**A0A2K5U823 Testis cDNA clone: QtsA-16633, similar to human KH domain containing, RNA binding, signal transductionassociated 1 (KHDRBS1) in Macaca fascicularis**

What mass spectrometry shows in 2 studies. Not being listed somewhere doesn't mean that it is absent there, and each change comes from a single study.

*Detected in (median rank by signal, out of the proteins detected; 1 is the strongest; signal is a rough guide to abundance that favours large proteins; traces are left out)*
- cerebral cortex | no. 1100 of 5300 (1 study)
- spinal cord | no. 1800 of 5200 (1 study)
- liver | no. 1700 of 4300 (1 study)